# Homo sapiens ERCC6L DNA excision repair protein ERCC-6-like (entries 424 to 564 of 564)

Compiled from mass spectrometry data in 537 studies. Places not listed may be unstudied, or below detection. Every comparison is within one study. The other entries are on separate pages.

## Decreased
- doxycycline-induced CDS2 knockout vs DMSO vehicle [human OMM2.5 uveal melanoma cells expressing Cas9 with a doxycycline-inducible CDS2 sgRNA]: 1.8x (n=3)
- RMC-7977 (168 h) vs DMSO [human PANC-1 pancreatic cancer cells]: 2.1x (n=3)
- sotorasib (5 days) vs DMSO [human pancreatic ductal adenocarcinoma cells]: 1.6x (n=3)
- day 59 duct-like organoids vs day 13 pancreatic progenitors [pancreatic cells differentiated in vitro from human embryonic stem cell line HUES8]: 1.4x (n=3)
- 500 nM brequinar (7 days) vs DMSO [human PaTu-8902 pancreatic cancer cells]: 1.3x (n=3)
- compound T (48 h) vs DMSO [human PC3 cells]: 2.2x (n=3)
- β-boswellic acid (50 µM, 48 h) vs untreated [human PC-3 prostate cancer cells]: 1.7x (n=3)
- ZNF217 knockout vs wild type [human RC-K8 lymphoma cell clones]: 1.7x (n=4)
- day 3 vs day 0 of neuronal induction, 2D culture [human ReNcell neural stem cells differentiated into neurons]: 2.4x (n=2)
- day 8 vs day 0 of neuronal induction, 2D culture [human ReNcell neural stem cells differentiated into neurons]: 4x (n=2)
- day 18 vs day 0 of neuronal induction, 2D culture [human ReNcell neural stem cells differentiated into neurons]: 3.5x (n=2)
- day 3 vs day 0 of neuronal induction, 3D culture [human ReNcell neural stem cells differentiated into neurons]: 1.5x (n=2); this study has 2 more such comparisons
- retinoic acid (7 days) vs vehicle [human SH-SY5Y neuroblastoma cells]: quantified only in vehicle 7 d (n=3)
- heterozygous USP7 knockout vs wild type, undifferentiated [human SH-SY5Y neuroblastoma cells]: 1.9x (n=3)
- differentiated vs undifferentiated, wild type [human SH-SY5Y neuroblastoma cells]: 2.3x (n=3)
- retinoic acid in 10% FBS for 6 days vs undifferentiated [human SH-SY5Y neuroblastoma cells]: 1.5x (n=3)
- retinoic acid then retinoic acid plus TPA in 10% FBS for 6 days vs undifferentiated [human SH-SY5Y neuroblastoma cells]: 1.9x (n=3)
- retinoic acid then retinoic acid plus TPA in 3% FBS for 6 days vs undifferentiated [human SH-SY5Y neuroblastoma cells]: 1.5x (n=3)
- differentiation for 10 days vs undifferentiated, wild type [human SH-SY5Y neuroblastoma cells]: 12x (n=3)
- SW620 vs SW480 cells [human SW620 colorectal adenocarcinoma cells vs human SW480 colorectal adenocarcinoma cells]: 1.4x (n=3)
- Nutlin-3a (24 h) vs DMSO, in RFX7 knock-out cells [human U2OS osteosarcoma cells]: 1.6x (n=10)
- 39 °C vs 37 °C in non-silencing control cells [human U-2 OS osteosarcoma cells]: 1.7x (n=4)
- TBXT-inhibiting DARPin D4 vs control DARPin E3_5, both with non-targeting sgRNA [human UM-Chor1 chordoma cells expressing Cas9]: 2.2x (n=3)
- TBXT-inhibiting DARPin D4 vs control DARPin E3_5, both with IGFBP3 knockout [human UM-Chor1 chordoma cells expressing Cas9]: 2x (n=3)

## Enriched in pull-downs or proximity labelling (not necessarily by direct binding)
- biotin labeling vs no biotin, both after bafilomycin A1 pretreatment [streptavidin pull-downs from human cells expressing miniTurbo-OPTN-GFP]: 13x (n=4)
- PLK1-3HA pull-down vs control pull-down [anti-HA pull-downs from human cultured cells arrested in mitosis with nocodazole and treated with BI-2536]: 32x (n=6)
- HA-miniTurboID-DPP9 S730A pull-down vs cells without bait, both with thapsigargin [streptavidin pull-downs of biotinylated proteins from human HEK293 DPP9 knockout Flp-In T-REx cells]: 12x (n=2)
- APEX2-HspB2 with equimolar HspB3 vs APEX2-NLS control [streptavidin pull-downs of biotinylated proteins from human HEK293T cells]: 2.3x (n=2)
- TurboID::SQSTM1 pull-down vs TurboID alone [streptavidin pull-downs of biotinylated proteins from human HEK-293T cells transduced with lentiviral constructs]: 2x (n=4)
- BioID1-LRRK2 pull-down vs BioID1 tag alone [BioID1 streptavidin pull-downs from human HEK293T cells]: 2.3x (n=8)
- BioID2-LRRK2 pull-down vs BioID2 tag alone [BioID2 streptavidin pull-downs from human HEK293T cells]: 11x (n=9)
- split TurboID tau repeat domain proximity labeling vs mock transfection [streptavidin pull-downs of biotinylated proteins from human HEK293T cells]: quantified only in split TurboID TauRD (n=6)
- EV RNA-tagged pull-down vs control, 5 h co-incubation [RNA-binding protein pull-downs from human Jurkat T cells co-incubated with EVs from RBE cells]: 4.7x (n=3)
- UltraID-MALT1 wild type vs UltraID-P2A-MALT1 control [streptavidin pull-downs of biotin-labelled proteins from MALT1-knockout Jurkat cells reconstituted with UltraID constructs]: quantified only in UltraID-MALT1 wt (n=3)
- IFNAR2-TurboID vs Lyn11-GFP-TurboID, no IFN-α2 [streptavidin pull-downs of biotinylated proteins from human MRC-5/hTERT lung fibroblasts expressing TurboID fusions]: quantified only in IFNAR2 0 min (n=3)
- surface biotinylation pull-down vs non-biotinylated control [KMT2A-rearranged B-cell precursor acute lymphoblastic leukemia patient-derived xenograft cells isolated from spleens of NSG mice]: 7.8x (n=11)
- APEX2-CCNF biotinylation with biotin-phenol vs without biotin-phenol [streptavidin pull-downs from human SH-SY5Y cells stably expressing myc-APEX2-CCNF]: quantified only in with biotin-phenol (n=3)

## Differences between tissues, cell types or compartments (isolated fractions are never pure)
- fibroblasts vs iPSCs [Homo sapiens]: 1.9x lower (n=3)
- foreskin fibroblasts vs H9 embryonic stem cells [Homo sapiens]: 1.7x lower (n=3)
- foreskin fibroblasts vs HS980 embryonic stem cells [Homo sapiens]: 2.4x lower (n=3)
- immortalized HCMEC/D3 cells vs primary HBMVEC [Homo sapiens]: 1.7x higher (n=3)
- microsomes vs cell lysate [human HEK293T cells expressing cleavable epitope-tagged REEP5]: 1.6x lower (n=3)
- microsomes vs cell lysate [human HEK293T cells expressing cleavable epitope-tagged SEC61b]: 1.6x lower (n=3)
- HepG2 cells vs PH5CH hepatocytes [Homo sapiens]: 9.1x lower (n=3)
- hiPS cells vs HEK293 cells, both carrying inducible KRAB-dCas9 [Homo sapiens]: 6.6x higher (n=3)
- 100,000 g pellet vs 10,000 g pellet [extracellular vesicles from conditioned medium of human Jurkat cells]: 1.5x lower (n=3)
- ductal organoids vs exocrine tissue [Homo sapiens]: 3.6x lower (n=2)

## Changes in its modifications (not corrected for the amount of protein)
- K409 acetylation (Q2NKX8): HDAC3 knockout with catalytically inactive HDAC3 vs wild type [human HAP1 cells]: 1.8x lower (n=3)
- S1000 phosphorylation (Q2NKX8): 30 min anti-IgM stimulation vs unstimulated, both with DMSO solvent [human BL-2 Burkitt lymphoma cells]: 1.4x higher (n=2)
- S1028 phosphorylation (Q2NKX8): MRTX1257 (72 h) vs DMSO [human NCI-H358 lung cancer cells]: 1.7x lower (n=4)
- S1028 phosphorylation (Q2NKX8): calcium ionophore-derived EVs (30 min) vs PBS [human HMEC-1 microvascular endothelial cells]: 2.8x higher (n=3)
- S1028 phosphorylation (Q2NKX8): okadaic acid vs untreated [human retinal pigment epithelial cells]: 3.7x lower (n=3)
- S1028 phosphorylation (Q2NKX8): DYRK1A(WT)-SFB overexpression vs parental [human RPE-1 retinal pigment epithelial cells]: 1.8x lower (n=4)
- S1028 phosphorylation (Q2NKX8): kinase-dead DYRK1A(K188R)-SFB vs wild-type DYRK1A-SFB overexpression [human RPE-1 retinal pigment epithelial cells]: 2.7x higher (n=4)
- S1028 phosphorylation (Q2NKX8): 8 days vs 0 min of differentiation [human pluripotent stem cells differentiating into cerebral organoids]: 1.5x lower (n=4)
- S1028 phosphorylation (Q2NKX8): MRTX1257 (24 h) vs DMSO [human SW837 colorectal cancer cells]: 1.4x lower (n=4)
- S1028 phosphorylation (Q2NKX8): MRTX1257 (72 h) vs DMSO [human SW837 colorectal cancer cells]: 2.8x lower (n=4)
- S1036 phosphorylation (Q2NKX8): cisplatin for 24 h vs untreated, V5-CT45 cells [human OVCAR5 ovarian cancer cells]: 1.8x higher (n=4)
- S1069 phosphorylation (Q2NKX8): MRTX1257 (72 h) vs DMSO [human NCI-H358 lung cancer cells]: 1.9x lower (n=4)
- S1069 phosphorylation (Q2NKX8): 10% serum (10 min) vs untreated [human HaCaT cells]: 2.5x lower (n=4)
- S1069 phosphorylation (Q2NKX8): monkeypox virus infection (24 h) vs mock [human foreskin fibroblast HFF-1 cells]: 2.7x lower (n=5)
- S1069 phosphorylation (Q2NKX8): cisplatin for 24 h vs untreated, V5 control cells [human OVCAR5 ovarian cancer cells]: 1.5x lower (n=4)
- S1069 phosphorylation (Q2NKX8): cisplatin for 24 h vs untreated, V5-CT45 cells [human OVCAR5 ovarian cancer cells]: 1.8x lower (n=4)
- S1069 phosphorylation (Q2NKX8): vvDD-IL2 vaccinia virus infection vs mock [human PANC-1 pancreatic carcinoma cells]: 1.4x lower (n=4)
- S1069 phosphorylation (Q2NKX8): DYRK1B-SFB overexpression (doxycycline, 36 h) vs DYRK1B control line [human RPE1 epithelial cells]: 1.8x lower (n=2)
- S1069 phosphorylation (Q2NKX8): DYRK1A(WT)-SFB overexpression vs parental [human RPE-1 retinal pigment epithelial cells]: 2.3x lower (n=4)
- S1069 phosphorylation (Q2NKX8): kinase-dead DYRK1A(K188R)-SFB vs wild-type DYRK1A-SFB overexpression [human RPE-1 retinal pigment epithelial cells]: 2.2x higher (n=4)
- S1069 phosphorylation (Q2NKX8): 8 days vs 0 min of differentiation [human pluripotent stem cells differentiating into cerebral organoids]: 1.7x lower (n=4)
- S1069 phosphorylation (Q2NKX8): MRTX1257 (72 h) vs DMSO [human SW837 colorectal cancer cells]: 1.6x lower (n=4)
- S1082 phosphorylation (Q2NKX8): 10 µM ALGERNON (72 h) vs untreated [human U251 glioblastoma cells]: 2.3x higher (n=4)
- S1117 phosphorylation (Q2NKX8): MRTX1257 (24 h) vs DMSO [human MIA PaCa-2 pancreatic cancer cells]: 2.1x lower (n=4)
- S1134 phosphorylation (Q2NKX8): kinase-dead DYRK1A(K188R)-SFB vs wild-type DYRK1A-SFB overexpression [human RPE-1 retinal pigment epithelial cells]: 9.7x higher (n=4)
- S1135 phosphorylation (Q2NKX8): kinase-dead DYRK1A(K188R)-SFB vs wild-type DYRK1A-SFB overexpression [human RPE-1 retinal pigment epithelial cells]: 3.3x higher (n=4)
- S1181 phosphorylation (Q2NKX8): vvDD-IL2 vaccinia virus infection vs mock [human PANC-1 pancreatic carcinoma cells]: 1.4x higher (n=4)
- S1188 phosphorylation (Q2NKX8): hypoxia and glucose deprivation vs normoxia and glucose-replete [human 5637 bladder cancer cells]: 1.9x lower (n=3)
- S1188 phosphorylation (Q2NKX8): MRTX1257 (24 h) vs DMSO [human NCI-H358 lung cancer cells]: 1.5x lower (n=4)
- S1188 phosphorylation (Q2NKX8): MRTX1257 (72 h) vs DMSO [human NCI-H358 lung cancer cells]: 1.5x lower (n=4)
- S1188 phosphorylation (Q2NKX8): MRTX1257 (24 h) vs DMSO [human MIA PaCa-2 pancreatic cancer cells]: 1.8x lower (n=4)
- S1188 phosphorylation (Q2NKX8): MRTX1257 (24 h) vs DMSO [human SW837 colorectal cancer cells]: 1.5x lower (n=4)
- S14 phosphorylation (Q2NKX8): tamoxifen-resistant (TAMR) vs parental, both serum-starved and unstimulated [human MCF7 breast cancer cells]: 3.4x lower (n=3)
- S14 phosphorylation (Q2NKX8): vvDD-IL2 vaccinia virus infection vs mock [human PANC-1 pancreatic carcinoma cells]: 1.4x lower (n=4)
- S14 phosphorylation (Q2NKX8): DYRK1A(WT)-SFB overexpression vs parental [human RPE-1 retinal pigment epithelial cells]: 1.9x lower (n=4)
- S14 phosphorylation (Q2NKX8): kinase-dead DYRK1A(K188R)-SFB vs wild-type DYRK1A-SFB overexpression [human RPE-1 retinal pigment epithelial cells]: 2x higher (n=4)
- S739 phosphorylation (Q2NKX8): vvDD-IL2 vaccinia virus infection vs mock [human PANC-1 pancreatic carcinoma cells]: 1.6x lower (n=4)
- S755 phosphorylation (Q2NKX8): 10% serum (10 min) vs untreated [human BT-474 cells]: 68x higher (n=4)
- S774 phosphorylation (Q2NKX8): 30 min anti-IgM stimulation vs unstimulated, both with DMSO solvent [human BL-2 Burkitt lymphoma cells]: 1.8x lower (n=2)
- S774 phosphorylation (Q2NKX8): vvDD-IL2 vaccinia virus infection vs mock [human PANC-1 pancreatic carcinoma cells]: 2.1x lower (n=4)
- S807 phosphorylation (Q2NKX8): MRTX1257 (24 h) vs DMSO [human MIA PaCa-2 pancreatic cancer cells]: 1.4x lower (n=4)
- S807 phosphorylation (Q2NKX8): vvDD-IL2 vaccinia virus infection vs mock [human PANC-1 pancreatic carcinoma cells]: 1.6x higher (n=4)
- S807 phosphorylation (Q2NKX8): DYRK1B-SFB overexpression (doxycycline, 36 h) vs DYRK1B control line [human RPE1 epithelial cells]: 1.8x lower (n=2)
- S807 phosphorylation (Q2NKX8): 8 days vs 0 min of differentiation [human pluripotent stem cells differentiating into cerebral organoids]: 1.6x lower (n=4)
- S807 phosphorylation (Q2NKX8): LB-100 (4 µM, 12 h) vs untreated [human SW-480 colorectal adenocarcinoma cells]: 2.5x higher (n=4)
- S807 and/or S810 phosphorylation (Q2NKX8): 10 µM ALGERNON (72 h) vs untreated [human U251 glioblastoma cells]: 3.3x higher (n=4)
- S810 phosphorylation (Q2NKX8): okadaic acid vs untreated [human retinal pigment epithelial cells]: 2.7x higher (n=3)
- S810 phosphorylation (Q2NKX8): DYRK1B-SFB overexpression (doxycycline, 36 h) vs DYRK1B control line [human RPE1 epithelial cells]: 4.3x lower (n=2)
- S810 phosphorylation (Q2NKX8): kinase-dead DYRK1A(K188R)-SFB vs wild-type DYRK1A-SFB overexpression [human RPE-1 retinal pigment epithelial cells]: 1.5x higher (n=4)
- S810 phosphorylation (Q2NKX8): 4 days vs 0 min of differentiation [human pluripotent stem cells differentiating into cerebral organoids]: 1.6x lower (n=4)
- S810 phosphorylation (Q2NKX8): 8 days vs 0 min of differentiation [human pluripotent stem cells differentiating into cerebral organoids]: 1.7x lower (n=4)
- S820 phosphorylation (Q2NKX8): 10% serum (10 min) vs untreated [human cardiac myocytes (HCM) in culture]: 1.7x lower (n=4)
- S820 phosphorylation (Q2NKX8): MRTX1257 (72 h) vs DMSO [human NCI-H358 lung cancer cells]: 1.5x lower (n=4)
- S820 phosphorylation (Q2NKX8): Salmonella infection (30 min) vs uninfected [human HCT116 cells]: 1.5x higher (n=3)
- S820 phosphorylation (Q2NKX8): Salmonella infection (2 h) vs uninfected [human HCT116 cells]: 1.6x higher (n=3)
- S820 phosphorylation (Q2NKX8): USP7 inhibitor (2 h) vs untreated [human retinal pigment epithelial cells]: 2x lower (n=3)
- S820 phosphorylation (Q2NKX8): USP7 inhibitor (4 h) vs untreated [human retinal pigment epithelial cells]: 2.1x lower (n=2)
- S820 phosphorylation (Q2NKX8): okadaic acid vs untreated [human retinal pigment epithelial cells]: 1.9x lower (n=3)
- S820 phosphorylation (Q2NKX8): DYRK1B-SFB overexpression (doxycycline, 36 h) vs DYRK1B control line [human RPE1 epithelial cells]: 1.9x lower (n=2)
- S820 phosphorylation (Q2NKX8): DYRK1A(WT)-SFB overexpression vs parental [human RPE-1 retinal pigment epithelial cells]: 2x lower (n=4)
- S820 phosphorylation (Q2NKX8): kinase-dead DYRK1A(K188R)-SFB vs wild-type DYRK1A-SFB overexpression [human RPE-1 retinal pigment epithelial cells]: 1.7x higher (n=4)
- S820 phosphorylation (Q2NKX8): 4 days vs 0 min of differentiation [human pluripotent stem cells differentiating into cerebral organoids]: 1.5x lower (n=4)
- S820 phosphorylation (Q2NKX8): 8 days vs 0 min of differentiation [human pluripotent stem cells differentiating into cerebral organoids]: 1.4x lower (n=4)
- S820 phosphorylation (Q2NKX8): LB-100 (4 µM, 12 h) vs untreated [human SW-480 colorectal adenocarcinoma cells]: 1.5x lower (n=4)
- S820 phosphorylation (Q2NKX8): MRTX1257 (72 h) vs DMSO [human SW837 colorectal cancer cells]: 1.7x lower (n=4)
- S820 phosphorylation (Q2NKX8): hypoxia and glucose deprivation vs normoxia and glucose-replete [human T24 bladder cancer cells]: 2.3x higher (n=3)
- S820 phosphorylation (Q2NKX8): hypertonic shock for 5 min vs untreated control [human WTC11 induced pluripotent stem cells in pluripotency medium]: 2.9x higher (n=4)
- S864 phosphorylation (Q2NKX8): vvDD-IL2 vaccinia virus infection vs mock [human PANC-1 pancreatic carcinoma cells]: 1.5x lower (n=4)
- S864 phosphorylation (Q2NKX8): okadaic acid vs untreated [human retinal pigment epithelial cells]: 3.1x higher (n=3)
- S969 phosphorylation (Q2NKX8): copanlisib (24 h) vs vehicle control (24 h) [human pancreatic ductal adenocarcinoma cells]: 1.9x lower (n=3)
- S969 phosphorylation (Q2NKX8): copanlisib plus subasumstat (24 h) vs vehicle control (24 h) [human pancreatic ductal adenocarcinoma cells]: 1.9x lower (n=3)
- S971 phosphorylation (Q2NKX8): 30 min anti-IgM stimulation vs unstimulated, both with DMSO solvent [human BL-2 Burkitt lymphoma cells]: 1.8x higher (n=2)
- S971 phosphorylation (Q2NKX8): MRTX1257 (24 h) vs DMSO [human MIA PaCa-2 pancreatic cancer cells]: 1.3x lower (n=4)
- S980 phosphorylation (Q2NKX8): 30 min anti-IgM stimulation vs unstimulated, both with DMSO solvent [human BL-2 Burkitt lymphoma cells]: 1.4x higher (n=2)
- S980 phosphorylation (Q2NKX8): 10% serum (10 min) vs untreated [human HaCaT cells]: 17x lower (n=4)
- S984 phosphorylation (Q2NKX8): 10% serum (10 min) vs untreated [human HaCaT cells]: 8.8x higher (n=4)
- S984 phosphorylation (Q2NKX8): cisplatin for 24 h vs untreated, V5-CT45 cells [human OVCAR5 ovarian cancer cells]: 2.2x higher (n=4)
- S984 phosphorylation (Q2NKX8): vvDD-IL2 vaccinia virus infection vs mock [human PANC-1 pancreatic carcinoma cells]: 1.4x higher (n=4)
- S984 phosphorylation (Q2NKX8): copanlisib plus subasumstat (24 h) vs vehicle control (24 h) [human pancreatic ductal adenocarcinoma cells]: 2.4x lower (n=3)
- S988 phosphorylation (Q2NKX8): vvDD-IL2 vaccinia virus infection vs mock [human PANC-1 pancreatic carcinoma cells]: 1.5x higher (n=4)
- S995 phosphorylation (Q2NKX8): copanlisib plus subasumstat (24 h) vs vehicle control (24 h) [human pancreatic ductal adenocarcinoma cells]: 2.1x lower (n=3)
- T1063 phosphorylation (Q2NKX8): USP7 inhibitor (2 h) vs untreated [human retinal pigment epithelial cells]: 1.4x higher (n=3)
- T1063 phosphorylation (Q2NKX8): USP7 inhibitor (4 h) vs untreated [human retinal pigment epithelial cells]: 1.9x higher (n=2)
- T1063 phosphorylation (Q2NKX8): okadaic acid vs untreated [human retinal pigment epithelial cells]: 3x higher (n=3)
- T763 phosphorylation (Q2NKX8): LB-100 (4 µM, 12 h) vs untreated [human SW-480 colorectal adenocarcinoma cells]: 1.9x higher (n=4)
- T797 phosphorylation (Q2NKX8): 10% serum (10 min) vs untreated [human HaCaT cells]: 5x lower (n=4)
- T797 phosphorylation (Q2NKX8): 10 µM ALGERNON (72 h) vs untreated [human U251 glioblastoma cells]: 2.3x higher (n=4)
- T813 phosphorylation (Q2NKX8): 10 µM ALGERNON (72 h) vs untreated [human U251 glioblastoma cells]: 2x higher (n=4)
- Y696 phosphotyrosine (Q2NKX8): BTK L528W vs wild-type BTK, both DMSO-treated [human TMD8 lymphoma cells expressing BTK]: 2x higher (n=2)
- Y696 phosphotyrosine (Q2NKX8): pirtobrutinib vs DMSO in BTK L528W cells [human TMD8 lymphoma cells expressing BTK]: 2.1x lower (n=3)
- Y949 phosphorylation (Q2NKX8): MRTX1257 (24 h) vs DMSO [human NCI-H358 lung cancer cells]: 1.8x lower (n=4)
- Y949 phosphorylation (Q2NKX8): MRTX1257 (72 h) vs DMSO [human NCI-H358 lung cancer cells]: 1.9x lower (n=4)
- Y949 phosphorylation (Q2NKX8): MRTX1257 (24 h) vs DMSO [human MIA PaCa-2 pancreatic cancer cells]: 1.4x lower (n=4)
- Y949 phosphorylation (Q2NKX8): MRTX1257 (72 h) vs DMSO [human SW837 colorectal cancer cells]: 1.5x lower (n=4)